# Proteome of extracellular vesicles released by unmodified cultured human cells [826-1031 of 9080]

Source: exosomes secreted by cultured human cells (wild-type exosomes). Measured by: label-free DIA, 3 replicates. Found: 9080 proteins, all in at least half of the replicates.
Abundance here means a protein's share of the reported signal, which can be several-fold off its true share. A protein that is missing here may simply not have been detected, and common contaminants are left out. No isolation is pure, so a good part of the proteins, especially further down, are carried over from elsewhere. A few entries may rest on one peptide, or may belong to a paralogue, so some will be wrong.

gene name,accession,protein,abundance (ppm),usual location
BROX,Q5VW32,BRO1 domain-containing protein BROX,220,nucleus
PGRMC2,O15173,Membrane-associated progesterone receptor component 2,210,membrane and nucleus
CDC5L,Q99459,Cell division cycle 5-like protein,210,nucleus and cytoplasm
GTF3C5,Q9Y5Q8,General transcription factor 3C polypeptide 5,210,nucleus
RFC5,P40937,Replication factor C subunit 5,210,nucleus
BCCIP,Q9P287,BRCA2 and CDKN1A-interacting protein,210,nucleus and cytoplasm
KHDRBS1,Q07666,"KH domain-containing, RNA-binding, signal transduction-associated protein 1",210,nucleus and cytoplasm
TUBGCP2,Q9BSJ2,Gamma-tubulin complex component 2,210,cytoplasm and cytoskeleton
SH3GL1,Q99961,Endophilin-A2,210,cytoplasm and early endosome membrane
MOV10,Q9HCE1,Helicase MOV-10,210,cytoplasm and p-body
RPL36AL,Q969Q0,Ribosomal protein eL42-like,210,cytoplasm
LSS,P48449,Lanosterol synthase,210,endoplasmic reticulum
VBP1,P61758,Prefoldin subunit 3,210,cytoplasm and nucleus
PRCP,P42785,Lysosomal Pro-X carboxypeptidase,210,lysosome
PBDC1,Q9BVG4,Protein PBDC1,210,
LGI2,Q8N0V4,Leucine-rich repeat LGI family member 2,210,secreted
HK1,P19367,Hexokinase-1,210,mitochondrion and cytoplasm
NCBP1,Q09161,Nuclear cap-binding protein subunit 1,210,nucleus and cytoplasm
ACTL6A,O96019,Actin-like protein 6A,210,nucleus
HSPBP1,Q9NZL4,Hsp70-binding protein 1,210,
GNB1L,Q9BYB4,Guanine nucleotide-binding protein subunit beta-like protein 1,210,cytoplasm and nucleus
GLO1,Q04760,Lactoylglutathione lyase,210,
CNOT10,Q9H9A5,CCR4-NOT transcription complex subunit 10,210,cytoplasm and nucleus
PTK7,Q13308,Inactive tyrosine-protein kinase 7,210,membrane and cell junction
CXADR,P78310,Coxsackievirus and adenovirus receptor,210,cell membrane and basolateral cell membrane
CPE,P16870,Carboxypeptidase E,210,cytoplasmic vesicle and secretory vesicle
PPWD1,Q96BP3,Peptidylprolyl isomerase domain and WD repeat-containing protein 1,210,nucleus
MATR3,P43243,Matrin-3,210,nucleus
GNE,Q9Y223,Bifunctional UDP-N-acetylglucosamine 2-epimerase/N-acetylmannosamine kinase,210,cytoplasm and cytosol
PPM1L,Q5SGD2,Protein phosphatase 1L,200,membrane
SMC1A,Q14683,Structural maintenance of chromosomes protein 1A,200,nucleus and chromosome
TBC1D9B,Q66K14,TBC1 domain family member 9B,200,membrane
RPS6KA3,P51812,Ribosomal protein S6 kinase alpha-3,200,nucleus and cytoplasm
ILKAP,Q9H0C8,Integrin-linked kinase-associated serine/threonine phosphatase 2C,200,cytoplasm
API5,Q9BZZ5,Apoptosis inhibitor 5,200,nucleus and cytoplasm
NAMPT,P43490,Nicotinamide phosphoribosyltransferase,200,nucleus and cytoplasm
USP19,O94966,Ubiquitin carboxyl-terminal hydrolase 19,200,endoplasmic reticulum
DNAJC7,Q99615,DnaJ homolog subfamily C member 7,200,cytoplasm and nucleus
IMPDH1,P20839,Inosine-5'-monophosphate dehydrogenase 1,200,cytoplasm and nucleus
SAMHD1,Q9Y3Z3,Deoxynucleoside triphosphate triphosphohydrolase SAMHD1,200,nucleus and chromosome
MYG1,Q9HB07,MYG1 exonuclease,200,nucleus and nucleoplasm
IDH2,P48735,"Isocitrate dehydrogenase [NADP], mitochondrial",200,mitochondrion
DOCK7,Q96N67,Dedicator of cytokinesis protein 7,200,cell projection and axon
ARPC2,O15144,Actin-related protein 2/3 complex subunit 2,200,cytoplasm and cytoskeleton
UBA6,A0AVT1,Ubiquitin-like modifier-activating enzyme 6,200,
MYL6,P60660,Myosin light polypeptide 6,200,
SRP54,P61011,Signal recognition particle subunit SRP54,200,nucleus and cytoplasm
HLA-A,P04439,"HLA class I histocompatibility antigen, A alpha chain",200,cell membrane and endoplasmic reticulum
GLUL,P15104,Glutamine synthetase,200,cytoplasm and cytosol
BRAT1,Q6PJG6,Integrator complex assembly factor BRAT1,200,nucleus and cytoplasm
ASCC3,Q8N3C0,Activating signal cointegrator 1 complex subunit 3,200,nucleus and cytoplasm
ACTN4,O43707,Alpha-actinin-4,200,nucleus and cytoplasm
CKAP5,Q14008,Cytoskeleton-associated protein 5,200,cytoplasm and cytoskeleton
TOLLIP,Q9H0E2,Toll-interacting protein,190,cytoplasm and endosome
NANS,Q9NR45,N-acetylneuraminate-9-phosphate synthase,190,
RHOA,P61586,Transforming protein RhoA,190,cell membrane and cytoplasm
QDPR,P09417,Dihydropteridine reductase,190,
HLA-B,P01889,"HLA class I histocompatibility antigen, B alpha chain",190,cell membrane and endoplasmic reticulum
RFC4,P35249,Replication factor C subunit 4,190,nucleus
UROD,P06132,Uroporphyrinogen decarboxylase,190,cytoplasm and cytosol
CRYZ,Q08257,Quinone oxidoreductase,190,cytoplasm
USP24,Q9UPU5,Ubiquitin carboxyl-terminal hydrolase 24,190,
PIH1D1,Q9NWS0,PIH1 domain-containing protein 1,190,nucleus
GPC1,P35052,Glypican-1,190,cell membrane and endosome
FEN1,P39748,Flap endonuclease 1,190,nucleus and nucleolus
SCFD1,Q8WVM8,Sec1 family domain-containing protein 1,190,cytoplasm and endoplasmic reticulum
SCAMP4,Q969E2,Secretory carrier-associated membrane protein 4,190,membrane
TCAF1,Q9Y4C2,TRPM8 channel-associated factor 1,190,cell membrane
RBM4B,Q9BQ04,RNA-binding protein 4B,190,nucleus and nucleolus
NUP205,Q92621,Nuclear pore complex protein Nup205,190,nucleus and nuclear pore complex
PPP6R2,O75170,Serine/threonine-protein phosphatase 6 regulatory subunit 2,190,cytoplasm
SYMPK,Q92797,Symplekin,190,cytoplasm and cytoskeleton
COCH,O43405,Cochlin,190,secreted and extracellular space
GLMN,Q92990,Glomulin,190,
UBE2E3,Q969T4,Ubiquitin-conjugating enzyme E2 E3,190,nucleus and cytoplasm
SUPT16H,Q9Y5B9,FACT complex subunit SPT16,190,nucleus and chromosome
ADAMTS7,Q9UKP4,A disintegrin and metalloproteinase with thrombospondin motifs 7,190,secreted and extracellular space
OSBPL10,Q9BXB5,Oxysterol-binding protein-related protein 10,190,cytoplasm and cytoskeleton
AP2A2,O94973,AP-2 complex subunit alpha-2,190,cell membrane and membrane
WASHC4,Q2M389,WASH complex subunit 4,190,early endosome
RPS23,P62266,Small ribosomal subunit protein uS12,190,cytoplasm and cytosol
NELL1,Q92832,Protein kinase C-binding protein NELL1,190,cytoplasm and nucleus
SPOCK3,Q9BQ16,Testican-3,190,secreted and extracellular space
ELAVL1,Q15717,ELAV-like protein 1,190,cytoplasm and nucleus
YIPF4,Q9BSR8,Protein YIPF4,190,Golgi
ATP2B1,P20020,Plasma membrane calcium-transporting ATPase 1,190,cell membrane and basolateral cell membrane
TANGO2,Q6ICL3,Transport and Golgi organization protein 2 homolog,180,cytoplasm and mitochondrion
PSMG1,O95456,Proteasome assembly chaperone 1,180,cytoplasm and endoplasmic reticulum
ZW10,O43264,Centromere/kinetochore protein zw10 homolog,180,cytoplasm and endoplasmic reticulum
RPAP3,Q9H6T3,RNA polymerase II-associated protein 3,180,
CEP97,Q8IW35,Centrosomal protein of 97 kDa,180,cytoplasm and cytoskeleton
TBC1D4,O60343,TBC1 domain family member 4,180,cytoplasm
NRDC,O43847,Nardilysin,180,mitochondrion and cell projection
TXNL1,O43396,Thioredoxin-like protein 1,180,cytoplasm and nucleus
CSK,P41240,Tyrosine-protein kinase CSK,180,cytoplasm and cell membrane
VPS36,Q86VN1,Vacuolar protein-sorting-associated protein 36,180,cytoplasm and endosome
POLR3A,O14802,DNA-directed RNA polymerase III subunit RPC1,180,nucleus and cytoplasm
SEC24D,O94855,Protein transport protein Sec24D,180,cytoplasmic vesicle and copii-coated vesicle membrane
TKFC,Q3LXA3,Triokinase/FMN cyclase,180,
SF3B6,Q9Y3B4,Splicing factor 3B subunit 6,180,nucleus
FBN1,P35555,Fibrillin-1,180,secreted and extracellular space
BMP1,P13497,Bone morphogenetic protein 1,180,Golgi and secreted
GMDS,O60547,"GDP-mannose 4,6 dehydratase",180,
PPAT,Q06203,Amidophosphoribosyltransferase,180,
RAB6B,Q9NRW1,Ras-related protein Rab-6B,180,Golgi and endoplasmic reticulum
CPD,O75976,Carboxypeptidase D,180,cell membrane
LAMTOR3,Q9UHA4,Ragulator complex protein LAMTOR3,180,late endosome membrane
PIK3R4,Q99570,Phosphoinositide 3-kinase regulatory subunit 4,180,late endosome and cytoplasmic vesicle
SNU13,P55769,NHP2-like protein 1,180,nucleus and nucleolus
ARHGAP17,Q68EM7,Rho GTPase-activating protein 17,180,membrane and cytoplasm
RPS15,P62841,Small ribosomal subunit protein uS19,180,cytoplasm
TPT1,P13693,Translationally-controlled tumor protein,180,cytoplasm
DDT,P30046,D-dopachrome decarboxylase,180,cytoplasm
EPB41,P11171,Protein 4.1,180,cytoplasm and cytoskeleton
UBE2N,P61088,Ubiquitin-conjugating enzyme E2 N,180,nucleus and cytoplasm
TLE1,Q04724,Transducin-like enhancer protein 1,180,nucleus
SH3KBP1,Q96B97,SH3 domain-containing kinase-binding protein 1,180,cytoplasm and cytoskeleton
C1R,P00736,Complement C1r subcomponent,180,secreted and cell surface
CD109,Q6YHK3,CD109 antigen,180,cell membrane
COG6,Q9Y2V7,Conserved oligomeric Golgi complex subunit 6,180,Golgi
TRMT6,Q9UJA5,tRNA (adenine(58)-N(1))-methyltransferase non-catalytic subunit TRM6,180,nucleus
TTLL12,Q14166,Tubulin--tyrosine ligase-like protein 12,180,cytoplasm and midbody
EIF2B1,Q14232,Translation initiation factor eIF2B subunit alpha,180,cytoplasm and cytosol
POLR2B,P30876,DNA-directed RNA polymerase II subunit RPB2,180,nucleus
TSR1,Q2NL82,Pre-rRNA-processing protein TSR1 homolog,180,nucleus and nucleolus
EHD1,Q9H4M9,EH domain-containing protein 1,180,recycling endosome membrane and early endosome membrane
ANKFY1,Q9P2R3,Rabankyrin-5,170,cytoplasm and endosome membrane
SUPT5H,O00267,Transcription elongation factor SPT5,170,nucleus
DNAJB1,P25685,DnaJ homolog subfamily B member 1,170,cytoplasm and nucleus
ACACA,Q13085,Acetyl-CoA carboxylase 1,170,cytoplasm and cytosol
RAB5A,P20339,Ras-related protein Rab-5A,170,cell membrane and early endosome membrane
TTC38,Q5R3I4,Tetratricopeptide repeat protein 38,170,
ACBD3,Q9H3P7,Golgi resident protein GCP60,170,Golgi and mitochondrion
RP2,O75695,Protein XRP2,170,cell membrane and cell projection
PHF6,Q8IWS0,PHD finger protein 6,170,nucleus and nucleolus
CSDE1,O75534,Cold shock domain-containing protein E1,170,cytoplasm and stress granule
SEC16A,O15027,Protein transport protein Sec16A,170,endoplasmic reticulum and Golgi
RPS27L,Q71UM5,Ribosomal protein eS27-like,170,
RBBP7,Q16576,Histone-binding protein RBBP7,170,nucleus
EHD3,Q9NZN3,EH domain-containing protein 3,170,recycling endosome membrane and cell membrane
PHKA2,P46019,"Phosphorylase b kinase regulatory subunit alpha, liver isoform",170,cell membrane
LIN7C,Q9NUP9,Protein lin-7 homolog C,170,cell membrane and basolateral cell membrane
CLNS1A,P54105,Methylosome subunit pICln,170,cytoplasm and cytosol
ANKRD17,O75179,Ankyrin repeat domain-containing protein 17,170,cytoplasm and nucleus
ITGA4,P13612,Integrin alpha-4,170,membrane
USP28,Q96RU2,Ubiquitin carboxyl-terminal hydrolase 28,170,nucleus and nucleoplasm
STRIP2,Q9ULQ0,Striatin-interacting protein 2,170,cytoplasm
EPHX1,P07099,Epoxide hydrolase 1,170,microsome membrane and endoplasmic reticulum
RNH1,P13489,Ribonuclease inhibitor,170,cytoplasm and nucleus
MAPK8,P45983,Mitogen-activated protein kinase 8,170,cytoplasm and nucleus
SRP9,P49458,Signal recognition particle 9 kDa protein,170,cytoplasm
CHMP2A,O43633,Charged multivesicular body protein 2a,170,late endosome membrane and nucleus
EIF2S2,P20042,Eukaryotic translation initiation factor 2 subunit 2,170,cytoplasm and cytosol
TOM1L1,O75674,TOM1-like protein 1,170,Golgi and endosome membrane
REEP6,Q96HR9,Receptor expression-enhancing protein 6,170,endoplasmic reticulum and cytoplasmic vesicle
RNF20,Q5VTR2,E3 ubiquitin-protein ligase BRE1A,170,nucleus
SF3B2,Q13435,Splicing factor 3B subunit 2,170,nucleus
EIF5A,P63241,Eukaryotic translation initiation factor 5A-1,170,cytoplasm and nucleus
SNX3,O60493,Sorting nexin-3,170,early endosome and cytoplasmic vesicle
FSTL1,Q12841,Follistatin-related protein 1,170,secreted
TUBG1,P23258,Tubulin gamma-1 chain,170,cytoplasm and cytoskeleton
SNX6,Q9UNH7,Sorting nexin-6,170,early endosome and early endosome membrane
PHKG2,P15735,"Phosphorylase b kinase gamma catalytic chain, liver/testis isoform",170,
UGDH,O60701,UDP-glucose 6-dehydrogenase,170,
PAFAH1B3,Q15102,Platelet-activating factor acetylhydrolase IB subunit alpha1,170,cytoplasm
ASCC2,Q9H1I8,Activating signal cointegrator 1 complex subunit 2,170,nucleus
ARL6IP5,O75915,PRA1 family protein 3,170,endoplasmic reticulum and cell membrane
GAL,P22466,Galanin peptides,170,secreted
NTMT1,Q9BV86,N-terminal Xaa-Pro-Lys N-methyltransferase 1,170,nucleus
OGT,O15294,UDP-N-acetylglucosamine--peptide N-acetylglucosaminyltransferase 110 kDa subunit,170,nucleus and cytoplasm
NDNF,Q8TB73,Protein NDNF,170,secreted
MMS19,Q96T76,MMS19 nucleotide excision repair protein homolog,170,nucleus and cytoplasm
GLB1,P16278,Beta-galactosidase,170,lysosome and cytoplasm
SCAMP3,O14828,Secretory carrier-associated membrane protein 3,170,membrane
NUCB1,Q02818,Nucleobindin-1,170,Golgi and cytoplasm
LYPLA1,O75608,Acyl-protein thioesterase 1,170,cytoplasm and cell membrane
WDR6,Q9NNW5,tRNA (34-2'-O)-methyltransferase regulator WDR6,170,cytoplasm
MDH2,P40926,"Malate dehydrogenase, mitochondrial",170,mitochondrion
DBN1,Q16643,Drebrin,170,cytoplasm and cell projection
GSPT1,P15170,Eukaryotic peptide chain release factor GTP-binding subunit ERF3A,170,
SMG8,Q8ND04,Nonsense-mediated mRNA decay factor SMG8,160,
ZZEF1,O43149,Zinc finger ZZ-type and EF-hand domain-containing protein 1,160,
DIP2A,Q14689,Disco-interacting protein 2 homolog A,160,cell membrane and mitochondrion
HSPA5,P11021,Endoplasmic reticulum chaperone BiP,160,endoplasmic reticulum and melanosome
GEMIN5,Q8TEQ6,Gem-associated protein 5,160,nucleus and nucleoplasm
ERP44,Q9BS26,Endoplasmic reticulum resident protein 44,160,endoplasmic reticulum
SRI,P30626,Sorcin,160,cytoplasm and sarcoplasmic reticulum membrane
STRN,O43815,Striatin,160,cytoplasm and membrane
SAR1B,Q9Y6B6,Small COPII coat GTPase SAR1B,160,endoplasmic reticulum and Golgi
NAGK,Q9UJ70,N-acetyl-D-glucosamine kinase,160,
SCPEP1,Q9HB40,Retinoid-inducible serine carboxypeptidase,160,secreted
CARM1,Q86X55,Histone-arginine methyltransferase CARM1,160,nucleus and cytoplasm
CDK11B,P21127,Cyclin-dependent kinase 11B,160,cytoplasm and nucleus
PTPN23,Q9H3S7,Tyrosine-protein phosphatase non-receptor type 23,160,nucleus and cytoplasm
IDE,P14735,Insulin-degrading enzyme,160,cytoplasm and cytosol
LYN,P07948,Tyrosine-protein kinase Lyn,160,cell membrane and nucleus
ITGA5,P08648,Integrin alpha-5,160,cell membrane and cell junction
AP1B1,Q10567,AP-1 complex subunit beta-1,160,Golgi and cytoplasmic vesicle
ADGRL2,O95490,Adhesion G protein-coupled receptor L2,160,postsynaptic cell membrane
GINS3,Q9BRX5,DNA replication complex GINS protein PSF3,160,nucleus and chromosome
MAPK1,P28482,Mitogen-activated protein kinase 1,160,cytoplasm and cytoskeleton
SYNGR1,O43759,Synaptogyrin-1,160,cytoplasmic vesicle and secretory vesicle
UCHL5,Q9Y5K5,Ubiquitin carboxyl-terminal hydrolase isozyme L5,160,cytoplasm and nucleus
RRAS2,P62070,Ras-related protein R-Ras2,160,cell membrane and Golgi
EDC4,Q6P2E9,Enhancer of mRNA-decapping protein 4,160,cytoplasm and p-body
POLR2A,P24928,DNA-directed RNA polymerase II subunit RPB1,160,nucleus and cytoplasm